**Aedes aegypti Component 3 of promoter of RISC (5564517) [Q16YK8]**

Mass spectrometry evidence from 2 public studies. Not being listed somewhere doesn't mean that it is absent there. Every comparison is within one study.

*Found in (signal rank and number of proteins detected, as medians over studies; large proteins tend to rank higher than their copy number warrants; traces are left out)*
- Aag-2 cells: rank 220 of 1400 (1 study)
- Aag-2 cells (Aedes aegypti with Chikungunya virus): rank 210 of 1300 (1 study)
- embryo (Aedes aegypti with Wolbachia pipientis): rank 270 of 1000 (1 study)
- testis (Aedes aegypti with Wolbachia pipientis): rank 770 of 2400 (1 study)